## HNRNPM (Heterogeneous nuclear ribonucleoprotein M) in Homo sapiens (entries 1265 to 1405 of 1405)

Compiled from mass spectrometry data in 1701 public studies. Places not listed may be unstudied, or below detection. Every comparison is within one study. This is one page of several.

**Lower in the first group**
normal skin tissue adjacent to keloid scars from patients; keloid scar vs adjacent normal skin: 1.8x (n=6)
sputum of adults and adolescents; primary ciliary dyskinesia vs cystic fibrosis before therapy: 1.6x (n=29)
postoperative abdominal drain fluid from patients after pancreatic surgery; postoperative leakage vs no leakage, day 3 after surgery: 1.5x (n=14)
PMA-differentiated human THP-1 macrophages vs human THP-1 cells; PMA-differentiated M0 macrophages vs undifferentiated THP-1 monocytes: 1.7x (n=3)
tissue-engineered human veins; reconditioning with whole blood vs decellularized: 1.5x (n=15)
human WERI-RB1 retinoblastoma cells; etoposide-resistant WERI-ETOR vs parental WERI-RB1: 1.5x (n=5)
human WI-38 fibroblast cells; aging vs control: 2x

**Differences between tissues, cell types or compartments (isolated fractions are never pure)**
Homo sapiens; embryonal carcinoma cells vs foreskin fibroblasts: 2.1x higher (n=3)
Homo sapiens A549 cells; late vs early endosomes, infected without amphotericin B: 1.5x lower (n=3)
guanidine-HCl extracts of thoracic aortic aneurysm tissue from patients; anion exchange late peak vs protein extract: 3.1x lower (n=3)
guanidine-HCl extracts of thoracic aortic aneurysm tissue from patients; anion exchange early peak vs protein extract: 6.4x lower (n=3)
guanidine-HCl extracts of thoracic aortic aneurysm tissue from patients; heparin cation exchange peak vs protein extract: 1.9x higher (n=4)
archival FFPE triple-negative breast cancer tissue, laser-microdissected cellular neighborhoods; immune-enriched vs tumor-enriched cellular neighborhood: 1.5x lower (n=4)
Homo sapiens CD4+ T cells; nucleus vs cytosol, resting cells: 3.6x higher (n=3)
cortical brain tissue of healthy adult humans; isolated cerebral vessels vs bulk cortical tissue: 5.2x higher (n=4)
Homo sapiens cultured cells; nucleus vs cytoplasm in mock-infected cells: 29x higher (n=4)
Homo sapiens; cultured fibroblasts vs cultured keratinocytes: 3.2x lower (n=5)
Homo sapiens; embryonic stem cells vs foreskin fibroblasts: 2.5x higher (n=3)
laser-capture microdissected formalin-fixed lung tissue from humans; fibroblastic foci vs IPF alveoli: 1.5x lower (n=12)
Homo sapiens; fibroblasts vs iPSCs: 1.9x lower (n=3)
Homo sapiens; foreskin fibroblasts vs H9 embryonic stem cells: 1.6x lower (n=3)
Homo sapiens; foreskin fibroblasts vs HS980 embryonic stem cells: 1.7x lower (n=3)
Homo sapiens foreskin fibroblasts; nuclear vs cytoplasmic fraction, mock-infected: 34x higher (n=3)
Homo sapiens HBMEC/ciB cells; plasma membrane vs crude membrane in HBMEC/ciB cells: 1.6x lower (n=3)
Homo sapiens hCMEC/D3 cells; plasma membrane vs crude membrane in hCMEC/D3 cells: 1.6x lower (n=3)
Homo sapiens HEK293F cells; nuclear fraction vs cytoplasmic fraction: 34x higher (n=4)
human HEK293T cells expressing cleavable epitope-tagged SEC61b; microsomes vs cell lysate: 2.5x higher (n=3)
Homo sapiens; HUVECs vs iPSCs: 3.3x lower (n=3)
Homo sapiens iPSC-derived cortical neurons; neurites vs somata, wild-type ZNF804A: 2x lower (n=5)
extracellular vesicles from conditioned medium of human Jurkat cells; 30,000 g pellet vs 10,000 g pellet: 1.7x lower (n=3)
extracellular vesicles from conditioned medium of human Jurkat cells; 100,000 g pellet vs 10,000 g pellet: 1.9x lower (n=3)
sorted cells of the IDH1-mutant astrocytoma-derived line LGG275 after growth factor withdrawal; CD44-negative GLAST-negative oligodendrocyte-like cells vs CD44-positive GLAST-positive astrocyte-like cells: 1.6x higher (n=3)
extracellular vesicles from human MDA-MB-231 breast cancer cells; MoVes vs small EVs: 2.4x lower (n=3)
Homo sapiens; monocytes vs CD8+ T cells: 1.5x lower (n=4)
serum-free conditioned medium of human MRC5 lung fibroblasts; extracellular vesicle fraction vs soluble factor fraction: 61x higher (n=5)
Homo sapiens; stroma vs tumor epithelium: 2.8x lower (n=15)
Homo sapiens; RKO cells vs iPSCs: 1.5x lower (n=3)
Homo sapiens; SCC-25 cells vs HSC-6 cells: 2.3x lower (n=3)
Homo sapiens; tumor cell compartment vs stroma compartment, primary tumor: 5.2x higher (n=12)
formalin-fixed paraffin-embedded mid-gestation human fetal brain tissue (14-16 gestational weeks); spinal cord vs cerebral cortex: 2.6x lower (n=6)
human SW480 colorectal cancer cells; small membrane-bound remnants vs cell lysate: 28x lower (n=3)
human SW620 colorectal cancer cells; small extracellular vesicles vs cell lysate: 1100x lower (n=3)
human SW620 colorectal cancer cells; large extracellular vesicles vs cell lysate: 310x lower (n=3)
human SW620 colorectal cancer cells; small membrane-bound remnants vs cell lysate: 26x lower (n=3)
Homo sapiens trophectoderm stem cells; extruded nanovesicles vs whole cell lysate: 2.5x lower (n=5)
Homo sapiens trophectoderm stem cells; extracellular vesicles vs whole cell lysate: 57x lower (n=6)
Homo sapiens; whole adipose tissue vs stromal vascular fraction: 1.6x lower (n=7)

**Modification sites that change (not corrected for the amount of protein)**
K239 acetylation (P52272): human HAP1 cells; HDAC3 knockout with catalytically inactive HDAC3 vs wild type: 1.6x higher (n=3)
K685 acetylation (P52272): human HAP1 cells; HDAC3 knockout with catalytically inactive HDAC3 vs wild type: 1.3x higher (n=3)
K698 acetylation (P52272): human HAP1 cells; HDAC3 knockout with catalytically inactive HDAC3 vs wild type: 1.4x higher (n=3)
K698 ubiquitination (diGly remnant on lysine) (P52272): human SH-SY5Y cells; CCNF knockout vs wild type: 1.6x lower (n=4)
S204 phosphorylation (P52272): human ML-1 cells; 10% serum (10 min) vs untreated: 1.9x lower (n=4)
S204 phosphorylation (P52272): human MM.1S multiple myeloma cells; 18 nM carfilzomib (24 h) vs DMSO: 17x higher (n=3)
S365 phosphorylation (P52272): human SW-480 colorectal adenocarcinoma cells; LB-100 (4 µM, 12 h) vs untreated: 1.9x higher (n=4)
S397 phosphorylation (P52272): human MIA PaCa-2 pancreatic cancer cells; MRTX1257 (24 h) vs DMSO: 1.6x higher (n=4)
S397 phosphorylation (P52272): human pancreatic ductal adenocarcinoma cells; copanlisib (24 h) vs vehicle control (24 h): 1.9x higher (n=3)
S397 phosphorylation (P52272): human pancreatic ductal adenocarcinoma cells; copanlisib plus subasumstat (24 h) vs vehicle control (24 h): 2x higher (n=3)
S397 phosphorylation (P52272): human retinal pigment epithelial cells; USP7 inhibitor (2 h) vs untreated: 1.5x higher (n=3)
S397 phosphorylation (P52272): human retinal pigment epithelial cells; USP7 inhibitor (4 h) vs untreated: 2.4x higher (n=2)
S397 phosphorylation (P52272): human retinal pigment epithelial cells; okadaic acid vs untreated: 1.6x higher (n=3)
S397 phosphorylation (A0A087X0X3): human skin-derived mast cells cultured from skin; SCF (30 min) vs untreated: 1.9x lower (n=3)
S397 phosphorylation (A0A087X0X3): human skin-derived mast cells cultured from foreskin tissue; SCF (30 min) vs untreated: 1.9x lower (n=3)
S397 phosphorylation (P52272): human pluripotent stem cells differentiating into cerebral organoids; 8 days vs 0 min of differentiation: 1.7x higher (n=4)
S432 phosphorylation (P52272): human Jurkat T cells; activation for 6 h vs unstimulated: 2.9x lower (n=3)
S432 phosphorylation (P52272): human Jurkat T cells; activation for 18 h vs unstimulated: 2.9x lower (n=3)
S432 phosphorylation (P52272): human retinal pigment epithelial cells; USP7 inhibitor (2 h) vs untreated: 1.3x lower (n=3)
S432 phosphorylation (P52272): human retinal pigment epithelial cells; okadaic acid vs untreated: 1.5x higher (n=3)
S432 phosphorylation (A0A087X0X3): human RPE-1 retinal pigment epithelial cells; DYRK1A(WT)-SFB overexpression vs parental: 1.4x lower (n=4)
S452 phosphorylation (P52272): human HEK293 cells; 14H SGK inhibitor vs DMSO, both with IGF1: 3.3x lower (n=3)
S452 phosphorylation (P52272): human liver cancer cells; PIM3 overexpression vs control: 1.8x higher (n=3)
S452 phosphorylation (P52272): human retinal pigment epithelial cells; USP7 inhibitor (2 h) vs untreated: 1.9x higher (n=3)
S452 phosphorylation (P52272): human retinal pigment epithelial cells; USP7 inhibitor (4 h) vs untreated: 2.5x higher (n=2)
S452 phosphorylation (P52272): human retinal pigment epithelial cells; okadaic acid vs untreated: 6.6x higher (n=3)
S452 phosphorylation (A0A087X0X3): human RPE-1 retinal pigment epithelial cells; DYRK1A(WT)-SFB overexpression vs parental: 1.6x lower (n=4)
S452 phosphorylation (P52272): human SW-480 colorectal adenocarcinoma cells; LB-100 (4 µM, 12 h) vs untreated: 1.6x higher (n=4)
S468 phosphorylation (P52272): human HaCaT cells; 10% serum (10 min) vs untreated: 1.8x higher (n=4)
S468 phosphorylation (P52272): human pancreatic ductal adenocarcinoma cells; copanlisib plus subasumstat (24 h) vs vehicle control (24 h): 1.7x higher (n=3)
S468 phosphorylation (P52272): human SW-480 colorectal adenocarcinoma cells; LB-100 (4 µM, 12 h) vs untreated: 1.5x higher (n=4)
S481 phosphorylation (P52272): human Jurkat T cells; activation for 6 h vs unstimulated: 2.7x lower (n=3)
S481 phosphorylation (P52272): human MIA PaCa-2 pancreatic cancer cells; MRTX1257 (24 h) vs DMSO: 3.1x higher (n=4)
S481 phosphorylation (P52272): human PANC-1 pancreatic carcinoma cells; vvDD-IL2 vaccinia virus infection vs mock: 1.8x higher (n=4)
S481 phosphorylation (P52272): human retinal pigment epithelial cells; USP7 inhibitor (4 h) vs untreated: 1.5x higher (n=2)
S481 phosphorylation (P52272): human retinal pigment epithelial cells; okadaic acid vs untreated: 3.8x higher (n=3)
S513 phosphorylation (P52272): human retinal pigment epithelial cells; USP7 inhibitor (2 h) vs untreated: 1.7x higher (n=3)
S513 phosphorylation (P52272): human retinal pigment epithelial cells; USP7 inhibitor (4 h) vs untreated: 2.3x higher (n=2)
S513 phosphorylation (P52272): human retinal pigment epithelial cells; okadaic acid vs untreated: 6.7x higher (n=3)
S513 phosphorylation (P52272): human SW-480 colorectal adenocarcinoma cells; LB-100 (4 µM, 12 h) vs untreated: 2.1x higher (n=4)
S528 phosphorylation (P52272): human BL-2 Burkitt lymphoma cells; 30 min anti-IgM stimulation vs unstimulated, both with DMSO solvent: 3.7x lower (n=2)
S528 phosphorylation (P52272): human BT-474 cells; 10% serum (10 min) vs untreated: 4x lower (n=4)
S528 phosphorylation (A0A087X0X3): human OE19 oesophageal adenocarcinoma cells; lapatinib (24 h) vs DMSO: 2.4x lower (n=3)
S528 phosphorylation (P52272): human retinal pigment epithelial cells; okadaic acid vs untreated: 2.6x higher (n=3)
S528 phosphorylation (P52272): human SW-480 colorectal adenocarcinoma cells; LB-100 (4 µM, 12 h) vs untreated: 1.7x higher (n=4)
S575 phosphorylation (P52272): human HEL erythroleukemia cells carrying JAK2 V617F; YBX1 shRNA knockdown vs non-targeting shRNA: 2.3x higher (n=4)
S575 phosphorylation (P52272): human Jurkat T cells; activation for 15 min vs unstimulated: 3.1x higher (n=3)
S575 phosphorylation (P52272): human Jurkat T cells; activation for 6 h vs unstimulated: 4.2x higher (n=3)
S575 phosphorylation (P52272): human Jurkat T cells; activation for 18 h vs unstimulated: 4.2x higher (n=3)
S575 phosphorylation (P52272): human MIA PaCa-2 pancreatic cancer cells; MRTX1257 (24 h) vs DMSO: 2.4x higher (n=4)
S575 phosphorylation (P52272): human MM.1S multiple myeloma cells; z-VAD-FMK added to carfilzomib vs carfilzomib alone: 1.9x lower (n=3)
S575 phosphorylation (P52272): human PANC-1 pancreatic carcinoma cells; vvDD-IL2 vaccinia virus infection vs mock: 2.1x higher (n=4)
S575 phosphorylation (P52272): human pancreatic ductal adenocarcinoma cells; copanlisib (24 h) vs vehicle control (24 h): 1.9x higher (n=3)
S575 phosphorylation (P52272): human pancreatic ductal adenocarcinoma cells; copanlisib plus subasumstat (24 h) vs vehicle control (24 h): 1.9x higher (n=3)
S575 phosphorylation (P52272): human retinal pigment epithelial cells; okadaic acid vs untreated: 2.3x higher (n=3)
S575 phosphorylation (A0A087X0X3): human RPE-1 retinal pigment epithelial cells; kinase-dead DYRK1A(K188R)-SFB vs wild-type DYRK1A-SFB overexpression: 1.3x lower (n=4)
S588 phosphorylation (P52272): human PANC-1 pancreatic carcinoma cells; vvDD-IL2 vaccinia virus infection vs mock: 1.9x higher (n=4)
S618 phosphorylation (P52272): human BL-2 Burkitt lymphoma cells; 30 min anti-IgM stimulation vs unstimulated, both with DMSO solvent: 2.6x lower (n=2)
S618 phosphorylation (P52272): human BT-474 cells; 10% serum (10 min) vs untreated: 2.9x lower (n=4)
S618 phosphorylation (P52272): human cardiac myocytes (HCM) in culture; 10% serum (10 min) vs untreated: 2.7x lower (n=4)
S618 phosphorylation (P52272): human DLD-1 cells; 10% serum (10 min) vs untreated: 2.9x lower (n=4)
S618 phosphorylation (P52272): human iPSC-derived alveolar epithelial type 2 cells carrying doxycycline-inducible KRAS G12D; doxycycline-induced KRAS G12D vs vehicle: 1.3x lower (n=4)
S618 phosphorylation (A0A087X0X3): human OE19 oesophageal adenocarcinoma cells; lapatinib (24 h) vs DMSO: 2.4x lower (n=3)
S618 phosphorylation (P52272): human PANC-1 pancreatic carcinoma cells; vvDD-IL2 vaccinia virus infection vs mock: 1.9x higher (n=4)
S618 phosphorylation (P52272): human retinal pigment epithelial cells; okadaic acid vs untreated: 2x higher (n=3)
S633 phosphorylation (P52272): human HaCaT cells; 10% serum (10 min) vs untreated: 6.6x higher (n=4)
S633 phosphorylation (P52272): human Jurkat T cells; activation for 6 h vs unstimulated: 2.5x lower (n=3)
S633 phosphorylation (P52272): human pancreatic ductal adenocarcinoma cells; copanlisib plus subasumstat (24 h) vs vehicle control (24 h): 1.8x higher (n=3)
S633 phosphorylation (P52272): human RPE1 epithelial cells; DYRK1B-SFB overexpression (doxycycline, 36 h) vs DYRK1B control line: 1.5x higher (n=2)
S633 phosphorylation (A0A087X0X3): human RPE-1 retinal pigment epithelial cells; DYRK1A(WT)-SFB overexpression vs parental: 1.8x lower (n=4)
S633 phosphorylation (A0A087X0X3): human RPE-1 retinal pigment epithelial cells; kinase-dead DYRK1A(K188R)-SFB vs wild-type DYRK1A-SFB overexpression: 1.4x higher (n=4)
S633 phosphorylation (P52272): human pluripotent stem cells differentiating into cerebral organoids; 4 days vs 0 min of differentiation: 1.6x higher (n=4)
S637 phosphorylation (P52272): FACS-sorted erythroid cells from in vitro differentiation of human CD34+ hematopoietic stem and progenitor cells; orthochromatic stage vs polychromatophilic stage: 3.2x higher (n=4)
S637 phosphorylation (P52272): human HaCaT cells; 10% serum (10 min) vs untreated: 8x higher (n=4)
S637 phosphorylation (P52272): human PANC-1 pancreatic carcinoma cells; vvDD-IL2 vaccinia virus infection vs mock: 2x higher (n=4)
S637 phosphorylation (P52272): human retinal pigment epithelial cells; USP7 inhibitor (2 h) vs untreated: 1.4x lower (n=3)
S637 phosphorylation (P52272): human retinal pigment epithelial cells; USP7 inhibitor (4 h) vs untreated: 1.3x lower (n=2)
S637 phosphorylation (A0A087X0X3): human RPE-1 retinal pigment epithelial cells; DYRK1A(WT)-SFB overexpression vs parental: 1.8x lower (n=4)
S637 phosphorylation (A0A087X0X3): human RPE-1 retinal pigment epithelial cells; kinase-dead DYRK1A(K188R)-SFB vs wild-type DYRK1A-SFB overexpression: 1.3x higher (n=4)
S701 phosphorylation (P52272): human liver cancer cells; PIM3 overexpression vs control: 1.8x higher (n=3)
S701 phosphorylation (P52272): human retinal pigment epithelial cells; okadaic acid vs untreated: 1.4x lower (n=3)
S701 phosphorylation (P52272): human SW-480 colorectal adenocarcinoma cells; LB-100 (4 µM, 12 h) vs untreated: 2.4x higher (n=4)
S701 phosphorylation (P52272): human SW837 colorectal cancer cells; MRTX1257 (72 h) vs DMSO: 1.4x lower (n=4)
T475 phosphorylation (P52272): human PANC-1 pancreatic carcinoma cells; vvDD-IL2 vaccinia virus infection vs mock: 2.2x higher (n=4)
T665 phosphorylation (P52272): human pancreatic ductal adenocarcinoma cells; copanlisib (24 h) vs vehicle control (24 h): 2.8x higher (n=3)
T665 phosphorylation (P52272): human pancreatic ductal adenocarcinoma cells; copanlisib plus subasumstat (24 h) vs vehicle control (24 h): 2.5x higher (n=3)
Y64 tyrosine phosphorylation (P52272): human DOHH2 B-cell lymphoma cells; CSK inhibitor (120 min) vs DMSO: 1.7x lower (n=3)
Y64 tyrosine phosphorylation (P52272): human TMD8 B-cell lymphoma cells; CSK inhibitor (15 min) vs DMSO: 1.8x lower (n=3)
Y64 tyrosine phosphorylation (P52272): human TMD8 B-cell lymphoma cells; CSK inhibitor (120 min) vs DMSO: 1.7x lower (n=3)
Y681 tyrosine phosphorylation (P52272): human DOHH2 B-cell lymphoma cells; CSK inhibitor (120 min) vs DMSO: 2.8x higher (n=3)
Y681 tyrosine phosphorylation (P52272): human HBL1 B-cell lymphoma cells; CSK inhibitor (120 min) vs DMSO: 2.7x higher (n=3)
Y681 phosphotyrosine (P52272): human TMD8 lymphoma cells expressing BTK; pirtobrutinib vs DMSO in wild-type BTK cells: 1.8x lower (n=2)
Y681 phosphotyrosine (P52272): human TMD8 lymphoma cells expressing BTK; pirtobrutinib vs DMSO in BTK L528W cells: 1.7x lower (n=3)
Y681 tyrosine phosphorylation (P52272): human TMD8 B-cell lymphoma cells; CSK inhibitor (15 min) vs DMSO: 1.5x lower (n=3)